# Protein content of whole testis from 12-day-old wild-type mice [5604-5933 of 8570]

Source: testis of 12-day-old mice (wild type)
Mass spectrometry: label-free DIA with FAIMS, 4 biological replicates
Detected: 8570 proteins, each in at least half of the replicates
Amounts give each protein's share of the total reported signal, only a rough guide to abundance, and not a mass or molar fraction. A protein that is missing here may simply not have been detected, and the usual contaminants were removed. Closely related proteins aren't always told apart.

| rank | symbol | protein | share (ppm) | found in |
| --- | --- | --- | --- | --- |
| 5604 | Mkln1 | Muskelin | 12 | 4/4 |
| 5605 | Sh3bp1 | SH3 domain-binding protein 1 | 12 | 4/4 |
| 5606 | Piwil4 | Piwi-like protein 4 | 12 | 3/4 |
| 5607 | rp9 | Retinitis pigmentosa 9 protein homolog | 12 | 4/4 |
| 5608 | Gk5 | Glycerol kinase 5 | 12 | 4/4 |
| 5609 | Ptgfrn | Prostaglandin F2 receptor negative regulator | 12 | 4/4 |
| 5610 | Mcm8 | DNA helicase MCM8 | 12 | 4/4 |
| 5611 | Bag4 | BAG family molecular chaperone regulator 4 | 12 | 4/4 |
| 5612 | Sirt6 | NAD-dependent protein deacylase sirtuin-6 | 12 | 4/4 |
| 5613 | Rps6ka4 | Ribosomal protein S6 kinase alpha-4 | 12 | 4/4 |
| 5614 | Mex3d | RNA-binding protein MEX3D | 12 | 4/4 |
| 5615 | Igsf8 | Immunoglobulin superfamily member 8 | 12 | 4/4 |
| 5616 | Fmo5 | Flavin-containing monooxygenase 5 | 11 | 4/4 |
| 5617 | Saraf | Store-operated calcium entry-associated regulatory factor | 11 | 4/4 |
| 5618 | Kri1 | Protein KRI1 homolog | 11 | 4/4 |
| 5619 | Taf12 | Transcription initiation factor TFIID subunit 12 | 11 | 4/4 |
| 5620 | Pigx | GPI alpha-1,4-mannosyltransferase I, stabilizing subunit | 11 | 4/4 |
| 5621 | Lrrc8d | Volume-regulated anion channel subunit LRRC8D | 11 | 4/4 |
| 5622 | Kdm2b | Lysine-specific demethylase 2B | 11 | 4/4 |
| 5623 | Lgalsl | Galectin-related protein | 11 | 4/4 |
| 5624 | Cox17 | Cytochrome c oxidase copper chaperone | 11 | 4/4 |
| 5625 | Esrp1 | Epithelial splicing regulatory protein 1 | 11 | 4/4 |
| 5626 | Itga5 | Integrin alpha-5 | 11 | 4/4 |
| 5627 | Zer1 | Protein zer-1 homolog | 11 | 4/4 |
| 5628 | Taf4 | TATA-box binding protein associated factor 4 | 11 | 4/4 |
| 5629 | Cep97 | Centrosomal protein of 97 kDa | 11 | 4/4 |
| 5630 | Rhbdd2 | Rhomboid domain-containing protein 2 | 11 | 4/4 |
| 5631 | Suv39h1 | Histone-lysine N-methyltransferase SUV39H1 | 11 | 4/4 |
| 5632 | Brpf1 | Peregrin | 11 | 4/4 |
| 5633 | Akap7 | A-kinase anchor protein 7 isoform gamma | 11 | 4/4 |
| 5634 | Ighv14-2 | Immunoglobulin heavy variable 14-2 | 11 | 4/4 |
| 5635 | Rab3ip | Rab-3A-interacting protein | 11 | 4/4 |
| 5636 | Enpp4 | Bis(5'-adenosyl)-triphosphatase enpp4 | 11 | 4/4 |
| 5637 | Dtl | Denticleless protein homolog | 11 | 4/4 |
| 5638 | Arl6ip4 | ADP-ribosylation factor-like protein 6-interacting protein 4 | 11 | 4/4 |
| 5639 | Adck5 | Uncharacterized aarF domain-containing protein kinase 5 | 11 | 4/4 |
| 5640 | Atp2b3 | Calcium-transporting ATPase | 11 | 4/4 |
| 5641 | Bin3 | Bridging integrator 3 | 11 | 4/4 |
| 5642 | Exosc3 | Exosome complex component RRP40 | 11 | 4/4 |
| 5643 | Mtmr4 | Phosphatidylinositol-3,5-bisphosphate 3-phosphatase MTMR4 | 11 | 4/4 |
| 5644 | Coq3 | Ubiquinone biosynthesis O-methyltransferase, mitochondrial | 11 | 4/4 |
| 5645 | Tulp3 | Tubby-related protein 3 | 11 | 4/4 |
| 5646 | Wdr19 | WD repeat-containing protein 19 | 11 | 4/4 |
| 5647 | Ttc13 | Tetratricopeptide repeat domain 13 | 11 | 4/4 |
| 5648 | Tgfbr1 | TGF-beta receptor type-1 | 11 | 4/4 |
| 5649 | Rmnd5a | E3 ubiquitin-protein ligase RMND5A | 11 | 4/4 |
| 5650 | Fahd1 | Oxaloacetate tautomerase FAHD1, mitochondrial | 11 | 4/4 |
| 5651 | Mettl14 | N(6)-adenosine-methyltransferase non-catalytic subunit METTL14 | 11 | 4/4 |
| 5652 | Phospho2 | Pyridoxal phosphate phosphatase PHOSPHO2 | 11 | 4/4 |
| 5653 | Nmnat1 | Nicotinamide/nicotinic acid mononucleotide adenylyltransferase 1 | 11 | 4/4 |
| 5654 | Pnma5 | Paraneoplastic antigen-like protein 5 | 11 | 4/4 |
| 5655 | Ighv5-9-1 | Immunoglobulin heavy variable 5-9-1 | 11 | 4/4 |
| 5656 | Znf143 | Zinc finger protein 143 | 11 | 4/4 |
| 5657 | Gabpb1 | GA-binding protein subunit beta-1 | 11 | 4/4 |
| 5658 | Ung | Uracil-DNA glycosylase | 11 | 4/4 |
| 5659 | Ptpn13 | Tyrosine-protein phosphatase non-receptor type 13 | 11 | 4/4 |
| 5660 | Fbxl12 | F-box/LRR-repeat protein 12 | 11 | 3/4 |
| 5661 | Ccp110 | Centriolar coiled-coil protein of 110 kDa | 11 | 4/4 |
| 5662 | Smim8 | Small integral membrane protein 8 | 11 | 4/4 |
| 5663 | Borcs6 | BLOC-1-related complex subunit 6 | 11 | 4/4 |
| 5664 | Nbea | Neurobeachin | 11 | 4/4 |
| 5665 | Castor1 | Cytosolic arginine sensor for mTORC1 subunit 1 | 11 | 4/4 |
| 5666 | Smn1 | Survival motor neuron protein | 11 | 4/4 |
| 5667 | Rpusd1 | RNA pseudouridylate synthase domain-containing protein 1 | 11 | 4/4 |
| 5668 | Q80X32 | UPF0461 protein C5orf24 homolog | 11 | 4/4 |
| 5669 | Mest | Mesoderm-specific transcript protein | 11 | 4/4 |
| 5670 | Rnf113a2 | Ring finger protein 113A2 | 11 | 4/4 |
| 5671 | Donson | Protein downstream neighbor of Son | 11 | 4/4 |
| 5672 | Crebbp | Histone lysine acetyltransferase CREBBP | 11 | 4/4 |
| 5673 | Atxn3 | Ataxin-3 | 11 | 4/4 |
| 5674 | Cdk16 | Cyclin-dependent kinase 16 | 11 | 4/4 |
| 5675 | Mospd2 | Motile sperm domain-containing protein 2 | 11 | 4/4 |
| 5676 | Dnttip1 | Deoxynucleotidyltransferase terminal-interacting protein 1 | 11 | 4/4 |
| 5677 | Tradd | Tumor necrosis factor receptor type 1-associated DEATH domain protein | 11 | 4/4 |
| 5678 | Slc25a21 | Mitochondrial 2-oxodicarboxylate carrier | 11 | 4/4 |
| 5679 | Ank2 | Ankyrin-2 | 11 | 4/4 |
| 5680 | Ppp1r13b | Apoptosis-stimulating of p53 protein 1 | 11 | 4/4 |
| 5681 | Rpp14 | Ribonuclease P protein subunit p14 | 11 | 4/4 |
| 5682 | Atg101 | Autophagy-related protein 101 | 11 | 4/4 |
| 5683 | Jade1 | Protein Jade-1 | 11 | 4/4 |
| 5684 | Klhl36 | Kelch-like protein 36 | 11 | 4/4 |
| 5685 | Prkcb | Protein kinase C beta type | 11 | 4/4 |
| 5686 | Sco1 | Protein SCO1 homolog, mitochondrial | 11 | 4/4 |
| 5687 | Smg9 | Nonsense-mediated mRNA decay factor SMG9 | 11 | 4/4 |
| 5688 | Zc3h4 | Zinc finger CCCH domain-containing protein 4 | 11 | 4/4 |
| 5689 | Nrde2 | Nuclear exosome regulator NRDE2 | 11 | 4/4 |
| 5690 | Galm | Galactose mutarotase | 11 | 4/4 |
| 5691 | Unc13b | Protein unc-13 homolog B | 11 | 4/4 |
| 5692 | Pola1 | DNA polymerase alpha catalytic subunit | 11 | 4/4 |
| 5693 | Mtx3 | Metaxin | 11 | 4/4 |
| 5694 | Pptc7 | Protein phosphatase PTC7 homolog | 11 | 4/4 |
| 5695 | Garre1 | Granule associated Rac and RHOG effector 1 | 11 | 4/4 |
| 5696 | Ap5b1 | AP-5 complex subunit beta-1 | 11 | 4/4 |
| 5697 | Xxylt1 | Xyloside xylosyltransferase 1 | 11 | 4/4 |
| 5698 | Lpar1 | Lysophosphatidic acid receptor 1 | 11 | 4/4 |
| 5699 | Ajuba | LIM domain-containing protein ajuba | 11 | 4/4 |
| 5700 | Q3U6N9 | UPF0488 protein C8orf33 homolog | 11 | 4/4 |
| 5701 | Acsf3 | Malonate--CoA ligase ACSF3, mitochondrial | 11 | 4/4 |
| 5702 | Mtmr14 | Phosphatidylinositol-3,5-bisphosphate 3-phosphatase MTMR14 | 11 | 4/4 |
| 5703 | Znf451 | E3 SUMO-protein ligase ZNF451 | 11 | 4/4 |
| 5704 | Taf8 | Transcription initiation factor TFIID subunit 8 | 11 | 4/4 |
| 5705 | Rnf14 | E3 ubiquitin-protein ligase RNF14 | 11 | 4/4 |
| 5706 | Sh2b1 | SH2B adapter protein 1 | 11 | 4/4 |
| 5707 | Gde1 | Glycerophosphodiester phosphodiesterase 1 | 11 | 4/4 |
| 5708 | Gatc | Glutamyl-tRNA(Gln) amidotransferase subunit C, mitochondrial | 11 | 4/4 |
| 5709 | Tmem254 | Transmembrane protein 254 | 11 | 4/4 |
| 5710 | Serpina6 | Corticosteroid-binding globulin | 11 | 4/4 |
| 5711 | Otud7b | OTU domain-containing protein 7B | 11 | 4/4 |
| 5712 | Chkb | Choline/ethanolamine kinase | 11 | 4/4 |
| 5713 | Slbp | Histone RNA hairpin-binding protein | 11 | 4/4 |
| 5714 | Tdrd3 | Tudor domain-containing protein 3 | 11 | 4/4 |
| 5715 | Cetn2 | Centrin-2 | 11 | 4/4 |
| 5716 | Zfx | Zinc finger X-chromosomal protein | 11 | 4/4 |
| 5717 | Fsd1l | FSD1-like protein | 11 | 4/4 |
| 5718 | Acd | Adrenocortical dysplasia protein | 11 | 4/4 |
| 5719 | Ercc6 | DNA excision repair protein ERCC-6 | 11 | 4/4 |
| 5720 | Sgsm3 | Small G protein signaling modulator 3 | 11 | 4/4 |
| 5721 | Bbs7 | BBSome complex member BBS7 | 11 | 4/4 |
| 5722 | Nfrkb | Nuclear factor related to kappa-B-binding protein | 11 | 4/4 |
| 5723 | Dnajc5 | DnaJ homolog subfamily C member 5 | 11 | 4/4 |
| 5724 | Plekha7 | Pleckstrin homology domain-containing family A member 7 | 11 | 4/4 |
| 5725 | Mfn2 | Mitofusin-2 | 11 | 4/4 |
| 5726 | Ikbkb | Inhibitor of nuclear factor kappa-B kinase subunit beta | 11 | 4/4 |
| 5727 | Srfbp1 | Serum response factor-binding protein 1 | 11 | 4/4 |
| 5728 | Q8C5K5 | Uncharacterized protein CXorf38 homolog | 11 | 4/4 |
| 5729 | Uvrag | UV radiation resistance-associated protein | 11 | 4/4 |
| 5730 | Galns | N-acetylgalactosamine-6-sulfatase | 11 | 4/4 |
| 5731 | Dph5 | Diphthine methyl ester synthase | 11 | 4/4 |
| 5732 | Tonsl | Tonsoku-like protein | 11 | 4/4 |
| 5733 | Rbm15b | Putative RNA-binding protein 15B | 11 | 4/4 |
| 5734 | Gpr89 | Golgi pH regulator | 11 | 4/4 |
| 5735 | Setd2 | Histone-lysine N-methyltransferase SETD2 | 11 | 4/4 |
| 5736 | Gucy1a1 | Guanylate cyclase soluble subunit alpha-1 | 11 | 4/4 |
| 5737 | Jakmip1 | Janus kinase and microtubule-interacting protein 1 | 11 | 4/4 |
| 5738 | Mef2d | Myocyte-specific enhancer factor 2D | 11 | 4/4 |
| 5739 | Kansl3 | KAT8 regulatory NSL complex subunit 3 | 11 | 4/4 |
| 5740 | Ncor1 | Nuclear receptor corepressor 1 | 11 | 4/4 |
| 5741 | Purg | Purine-rich element-binding protein gamma | 11 | 4/4 |
| 5742 | Atrn | Attractin | 11 | 4/4 |
| 5743 | Alg1 | Chitobiosyldiphosphodolichol beta-mannosyltransferase | 11 | 4/4 |
| 5744 | Scaf1 | Splicing factor, arginine/serine-rich 19 | 11 | 4/4 |
| 5745 | Fastkd2 | FAST kinase domain-containing protein 2, mitochondrial | 11 | 4/4 |
| 5746 | Dynlt3 | Dynein light chain Tctex-type 3 | 11 | 4/4 |
| 5747 | Ano6 | Anoctamin-6 | 11 | 4/4 |
| 5748 | Adck1 | AarF domain-containing protein kinase 1 | 11 | 4/4 |
| 5749 | Rcc1l | RCC1-like G exchanging factor-like protein | 11 | 4/4 |
| 5750 | Tbc1d24 | TBC1 domain family member 24 | 11 | 4/4 |
| 5751 | Rigi | Antiviral innate immune response receptor RIG-I | 11 | 4/4 |
| 5752 | Naglu | Alpha-N-acetylglucosaminidase | 11 | 4/4 |
| 5753 | Ddrgk1 | DDRGK domain-containing protein 1 | 11 | 4/4 |
| 5754 | Zmat1 | Zinc finger matrin-type protein 1 | 11 | 4/4 |
| 5755 | Esco2 | N-acetyltransferase ESCO2 | 11 | 4/4 |
| 5756 | Ccdc91 | Coiled-coil domain-containing protein 91 | 11 | 4/4 |
| 5757 | Synpo | Synaptopodin | 11 | 4/4 |
| 5758 | Gm773 | Gene model 773, (NCBI) | 11 | 4/4 |
| 5759 | Ezh1 | Histone-lysine N-methyltransferase EZH1 | 11 | 4/4 |
| 5760 | Neb | Nebulin | 11 | 4/4 |
| 5761 | Sgk3 | Serine/threonine-protein kinase Sgk3 | 11 | 4/4 |
| 5762 | Phkg2 | Phosphorylase b kinase gamma catalytic chain, liver/testis isoform | 11 | 4/4 |
| 5763 | Usp11 | Ubiquitin carboxyl-terminal hydrolase 11 | 11 | 4/4 |
| 5764 | Atp6v0a2 | V-type proton ATPase 116 kDa subunit a 2 | 11 | 4/4 |
| 5765 | Fcf1 | rRNA-processing protein FCF1 homolog | 11 | 4/4 |
| 5766 | Reep4 | Receptor expression-enhancing protein 4 | 11 | 4/4 |
| 5767 | Baiap2l1 | BAR/IMD domain-containing adapter protein 2-like 1 | 11 | 4/4 |
| 5768 | Actr6 | Actin-related protein 6 | 11 | 4/4 |
| 5769 | Pop5 | Ribonuclease P/MRP protein subunit POP5 | 11 | 4/4 |
| 5770 | Pitpnm1 | Membrane-associated phosphatidylinositol transfer protein 1 | 11 | 4/4 |
| 5771 | Stat2 | Signal transducer and activator of transcription 2 | 11 | 4/4 |
| 5772 | Tex9 | Testis-expressed protein 9 | 11 | 4/4 |
| 5773 | Rpf1 | Ribosome production factor 1 | 11 | 4/4 |
| 5774 | Ifi35 | Interferon-induced 35 kDa protein homolog | 11 | 4/4 |
| 5775 | Map4k2 | Mitogen-activated protein kinase kinase kinase kinase 2 | 11 | 4/4 |
| 5776 | Itga7 | Integrin alpha-7 | 11 | 4/4 |
| 5777 | Q922M7 | Ashwin | 11 | 4/4 |
| 5778 | Pard3b | Partitioning defective 3 homolog B | 11 | 4/4 |
| 5779 | Macrod1 | ADP-ribose glycohydrolase MACROD1 | 11 | 4/4 |
| 5780 | Mlycd | Malonyl-CoA decarboxylase, mitochondrial | 11 | 4/4 |
| 5781 | Nsun6 | tRNA (cytosine(72)-C(5))-methyltransferase NSUN6 | 11 | 4/4 |
| 5782 | Rcor1 | REST corepressor 1 | 11 | 4/4 |
| 5783 | Evi5 | Ecotropic viral integration site 5 protein | 11 | 4/4 |
| 5784 | Ctdspl2 | CTD small phosphatase-like protein 2 | 11 | 4/4 |
| 5785 | Mrrf | Ribosome-recycling factor, mitochondrial | 11 | 4/4 |
| 5786 | Loxl1 | Lysyl oxidase homolog 1 | 11 | 4/4 |
| 5787 | Supt7l | STAGA complex 65 subunit gamma | 11 | 4/4 |
| 5788 | Timm29 | Mitochondrial import inner membrane translocase subunit Tim29 | 11 | 4/4 |
| 5789 | Alkbh6 | Probable RNA/DNA demethylase ALKBH6 | 11 | 4/4 |
| 5790 | Dynll1 | Dynein light chain 1, cytoplasmic | 10 | 4/4 |
| 5791 | Homer1 | Homer protein homolog 1 | 10 | 4/4 |
| 5792 | Gatb | Glutamyl-tRNA(Gln) amidotransferase subunit B, mitochondrial | 10 | 4/4 |
| 5793 | Fzd2 | Frizzled-2 | 10 | 4/4 |
| 5794 | Tjap1 | Tight junction-associated protein 1 | 10 | 4/4 |
| 5795 | Cyth3 | Cytohesin-3 | 10 | 4/4 |
| 5796 | Nrp1 | Neuropilin-1 | 10 | 4/4 |
| 5797 | Tefm | Transcription elongation factor, mitochondrial | 10 | 4/4 |
| 5798 | Q5XFZ0 | UPF0711 protein C18orf21 homolog | 10 | 4/4 |
| 5799 | Hmg20a | High mobility group protein 20A | 10 | 4/4 |
| 5800 | Neurl4 | Neuralized-like protein 4 | 10 | 4/4 |
| 5801 | Lsp1 | Lymphocyte-specific protein 1 | 10 | 4/4 |
| 5802 | Tcf12 | Transcription factor 12 | 10 | 4/4 |
| 5803 | Zscan21 | Zinc finger and SCAN domain-containing protein 21 | 10 | 4/4 |
| 5804 | Cdkn2aipnl | CDKN2AIP N-terminal-like protein | 10 | 4/4 |
| 5805 | Epb41l1 | Band 4.1-like protein 1 | 10 | 4/4 |
| 5806 | Tcf20 | Transcription factor 20 | 10 | 4/4 |
| 5807 | L3hypdh | Trans-L-3-hydroxyproline dehydratase | 10 | 4/4 |
| 5808 | Eaf1 | ELL-associated factor 1 | 10 | 4/4 |
| 5809 | Znf687 | Zinc finger protein 687 | 10 | 4/4 |
| 5810 | Phc1 | Polyhomeotic-like protein 1 | 10 | 4/4 |
| 5811 | B4galt7 | Beta-1,4-galactosyltransferase 7 | 10 | 4/4 |
| 5812 | Gfod2 | Glucose-fructose oxidoreductase domain-containing protein 2 | 10 | 4/4 |
| 5813 | Adam17 | Disintegrin and metalloproteinase domain-containing protein 17 | 10 | 4/4 |
| 5814 | Mlh1 | DNA mismatch repair protein Mlh1 | 10 | 4/4 |
| 5815 | Utp11 | Probable U3 small nucleolar RNA-associated protein 11 | 10 | 4/4 |
| 5816 | Optn | Optineurin | 10 | 4/4 |
| 5817 | Poc1a | POC1 centriolar protein homolog A | 10 | 4/4 |
| 5818 | Ap4m1 | AP-4 complex subunit mu-1 | 10 | 4/4 |
| 5819 | Ube2c | Ubiquitin-conjugating enzyme E2 C | 10 | 4/4 |
| 5820 | Q8BGC1 | UPF0489 protein C5orf22 homolog | 10 | 4/4 |
| 5821 | Pxmp2 | Peroxisomal membrane protein 2 | 10 | 4/4 |
| 5822 | Ugt1a7 | UDP-glucuronosyltransferase 1A7 | 10 | 4/4 |
| 5823 | Stat6 | Signal transducer and transcription activator 6 | 10 | 4/4 |
| 5824 | Dync2i2 | Cytoplasmic dynein 2 intermediate chain 2 | 10 | 4/4 |
| 5825 | Cnnm4 | Metal transporter CNNM4 | 10 | 4/4 |
| 5826 | Sidt2 | SID1 transmembrane family member 2 | 10 | 4/4 |
| 5827 | Orc6 | Origin recognition complex subunit 6 | 10 | 4/4 |
| 5828 | Timmdc1 | Complex I assembly factor TIMMDC1, mitochondrial | 10 | 4/4 |
| 5829 | Sec14l2 | SEC14-like protein 2 | 10 | 4/4 |
| 5830 | Isoc2b | Isochorismatase domain-containing protein 2B | 10 | 4/4 |
| 5831 | Cdc42ep4 | Cdc42 effector protein 4 | 10 | 4/4 |
| 5832 | Ripor1 | Rho family-interacting cell polarization regulator 1 | 10 | 4/4 |
| 5833 | Wwc2 | Protein WWC2 | 10 | 4/4 |
| 5834 | Gpatch1 | G patch domain-containing protein 1 | 10 | 4/4 |
| 5835 | Dph1 | 2-(3-amino-3-carboxypropyl)histidine synthase subunit 1 | 10 | 4/4 |
| 5836 | P0C913 | Overexpressed in colon carcinoma 1 protein homolog | 10 | 4/4 |
| 5837 | Hmbox1 | Homeobox-containing protein 1 | 10 | 4/4 |
| 5838 | Rgl1 | Ral guanine nucleotide dissociation stimulator-like 1 | 10 | 4/4 |
| 5839 | Hip1r | Huntingtin-interacting protein 1-related protein | 10 | 4/4 |
| 5840 | S100b | Protein S100-B | 10 | 4/4 |
| 5841 | Ofd1 | Centriole and centriolar satellite protein OFD1 | 10 | 4/4 |
| 5842 | Cyp2d22 | Cytochrome P450 | 10 | 4/4 |
| 5843 | Hjurp | Holliday junction recognition protein | 10 | 4/4 |
| 5844 | Fnip1 | Folliculin-interacting protein 1 | 10 | 4/4 |
| 5845 | Gcfc2 | Intron Large complex component GCFC2 | 10 | 4/4 |
| 5846 | Pafah2 | Platelet-activating factor acetylhydrolase 2, cytoplasmic | 10 | 4/4 |
| 5847 | Strip2 | Striatin-interacting proteins 2 | 10 | 4/4 |
| 5848 | Brsk2 | Serine/threonine-protein kinase BRSK2 | 10 | 4/4 |
| 5849 | Suox | Sulfite oxidase, mitochondrial | 10 | 4/4 |
| 5850 | Eppk1 | Epiplakin | 10 | 4/4 |
| 5851 | Chd2 | Chromodomain-helicase-DNA-binding protein 2 | 10 | 4/4 |
| 5852 | Orc1 | Origin recognition complex subunit 1 | 10 | 4/4 |
| 5853 | Fam114a1 | Protein Noxp20 | 10 | 4/4 |
| 5854 | Atp11c | Phospholipid-transporting ATPase 11C | 10 | 4/4 |
| 5855 | Gps2 | G protein pathway suppressor 2 | 10 | 4/4 |
| 5856 | Pi4kb | Phosphatidylinositol 4-kinase beta | 10 | 4/4 |
| 5857 | Fsaf1 | 40S small subunit processome assembly factor 1 | 10 | 4/4 |
| 5858 | Surf1 | Surfeit locus protein 1 | 10 | 4/4 |
| 5859 | Rad51b | DNA repair protein RAD51 homolog 2 | 10 | 4/4 |
| 5860 | Rgs3 | Regulator of G-protein signaling 3 | 10 | 4/4 |
| 5861 | Znf771 | Zinc finger protein 771 | 10 | 4/4 |
| 5862 | Gprasp1 | G-protein coupled receptor-associated sorting protein 1 | 10 | 4/4 |
| 5863 | Btrc | F-box/WD repeat-containing protein 1A | 10 | 4/4 |
| 5864 | Mtf2 | Metal-response element-binding transcription factor 2 | 10 | 4/4 |
| 5865 | Synj2 | Synaptojanin-2 | 10 | 4/4 |
| 5866 | Trpc4ap | Short transient receptor potential channel 4-associated protein | 10 | 4/4 |
| 5867 | Fam193a | Protein FAM193A | 10 | 4/4 |
| 5868 | Hax1 | HCLS1-associated protein X-1 | 10 | 4/4 |
| 5869 | Zfp809 | Zinc finger protein 809 | 10 | 4/4 |
| 5870 | Ptpmt1 | Phosphatidylglycerophosphatase and protein-tyrosine phosphatase 1 | 10 | 4/4 |
| 5871 | Cep192 | Centrosomal protein 192 | 10 | 4/4 |
| 5872 | Specc1 | Cytospin-B | 10 | 4/4 |
| 5873 | Mgarp | Protein MGARP | 10 | 4/4 |
| 5874 | Arhgap26 | Rho GTPase-activating protein 26 | 10 | 4/4 |
| 5875 | Rem1 | GTP-binding protein REM 1 | 10 | 4/4 |
| 5876 | Gins2 | DNA replication complex GINS protein PSF2 | 10 | 4/4 |
| 5877 | Zmiz1 | Zinc finger MIZ domain-containing protein 1 | 10 | 4/4 |
| 5878 | Taf3 | Transcription initiation factor TFIID subunit 3 | 10 | 4/4 |
| 5879 | Rad17 | Cell cycle checkpoint protein RAD17 | 10 | 4/4 |
| 5880 | Prepl | Prolyl endopeptidase-like | 10 | 4/4 |
| 5881 | Arfip2 | Arfaptin-2 | 10 | 4/4 |
| 5882 | Lrrc8a | Volume-regulated anion channel subunit LRRC8A | 10 | 4/4 |
| 5883 | Xpc | DNA repair protein complementing XP-C cells homolog | 10 | 4/4 |
| 5884 | Yju2 | Splicing factor YJU2 | 10 | 4/4 |
| 5885 | Ifngr1 | Interferon gamma receptor 1 | 10 | 4/4 |
| 5886 | Ciao3 | Cytosolic iron-sulfur assembly component 3 | 10 | 4/4 |
| 5887 | Pex12 | Peroxisome assembly protein 12 | 10 | 4/4 |
| 5888 | Asb9 | Ankyrin repeat and SOCS box protein 9 | 10 | 4/4 |
| 5889 | Atf6b | Cyclic AMP-dependent transcription factor ATF-6 beta | 10 | 4/4 |
| 5890 | R3hdm1 | R3H domain containing 1 | 10 | 4/4 |
| 5891 | Ankib1 | Ankyrin repeat and IBR domain-containing protein 1 | 10 | 4/4 |
| 5892 | Fmr1nb | Fmr1 neighbor protein | 10 | 4/4 |
| 5893 | Trafd1 | TRAF-type zinc finger domain-containing protein 1 | 10 | 4/4 |
| 5894 | Cers2 | Ceramide synthase 2 | 10 | 4/4 |
| 5895 | Trim27 | Zinc finger protein RFP | 10 | 4/4 |
| 5896 | Csnk1g1 | Casein kinase I isoform gamma-1 | 10 | 4/4 |
| 5897 | Ahnak2 | AHNAK nucleoprotein 2 | 10 | 4/4 |
| 5898 | Ksr1 | Kinase suppressor of Ras 1 | 10 | 4/4 |
| 5899 | Pasd1 | Predicted gene 1141 | 10 | 4/4 |
| 5900 | Zfand1 | AN1-type zinc finger protein 1 | 10 | 4/4 |
| 5901 | Mrpl30 | Large ribosomal subunit protein uL30m | 10 | 4/4 |
| 5902 | Tmppe | Transmembrane protein with metallophosphoesterase domain | 10 | 4/4 |
| 5903 | Rcbtb1 | RCC1 and BTB domain-containing protein 1 | 9.9 | 4/4 |
| 5904 | Ptprm | Receptor-type tyrosine-protein phosphatase mu | 9.9 | 4/4 |
| 5905 | Ankrd50 | Ankyrin repeat domain 50 | 9.9 | 4/4 |
| 5906 | Ckap2l | Cytoskeleton-associated protein 2-like | 9.9 | 4/4 |
| 5907 | Lrch4 | Leucine-rich repeat and calponin homology domain-containing protein 4 | 9.9 | 4/4 |
| 5908 | Kcp | Kielin/chordin-like protein | 9.9 | 4/4 |
| 5909 | Tk1 | Thymidine kinase, cytosolic | 9.9 | 4/4 |
| 5910 | Copz2 | Coatomer subunit zeta-2 | 9.9 | 4/4 |
| 5911 | Ndufaf4 | NADH dehydrogenase [ubiquinone] 1 alpha subcomplex assembly factor 4 | 9.9 | 4/4 |
| 5912 | Gripap1 | GRIP1-associated protein 1 | 9.9 | 4/4 |
| 5913 | Cbx8 | Chromobox protein homolog 8 | 9.9 | 4/4 |
| 5914 | Spats2l | SPATS2-like protein | 9.9 | 4/4 |
| 5915 | Pomt1 | Protein O-mannosyl-transferase 1 | 9.9 | 4/4 |
| 5916 | C2cd4c | C2 calcium-dependent domain-containing protein 4C | 9.9 | 4/4 |
| 5917 | Susd3 | Sushi domain-containing protein 3 | 9.9 | 4/4 |
| 5918 | Wdr59 | GATOR2 complex protein WDR59 | 9.9 | 4/4 |
| 5919 | Cep41 | Centrosomal protein of 41 kDa | 9.9 | 4/4 |
| 5920 | Sdk1 | Protein sidekick-1 | 9.8 | 4/4 |
| 5921 | Gabarapl1 | Gamma-aminobutyric acid receptor-associated protein-like 1 | 9.8 | 4/4 |
| 5922 | Btnl10 | Butyrophilin-like protein 10 | 9.8 | 4/4 |
| 5923 | Shc1 | SHC-transforming protein 1 | 9.8 | 4/4 |
| 5924 | Gata1 | Erythroid transcription factor | 9.8 | 4/4 |
| 5925 | Grn | Progranulin | 9.8 | 4/4 |
| 5926 | Tent4b | Terminal nucleotidyltransferase 4B | 9.8 | 4/4 |
| 5927 | Ctbs | Di-N-acetylchitobiase | 9.8 | 4/4 |
| 5928 | Tmsb4x | Thymosin beta-4 | 9.8 | 4/4 |
| 5929 | Mfap2 | Microfibrillar-associated protein 2 | 9.8 | 4/4 |
| 5930 | Polr3h | DNA-directed RNA polymerase III subunit RPC8 | 9.8 | 4/4 |
| 5931 | Tmod2 | Tropomodulin-2 | 9.8 | 4/4 |
| 5932 | Rnls | Renalase | 9.7 | 4/4 |
| 5933 | Tipin | TIMELESS-interacting protein | 9.7 | 4/4 |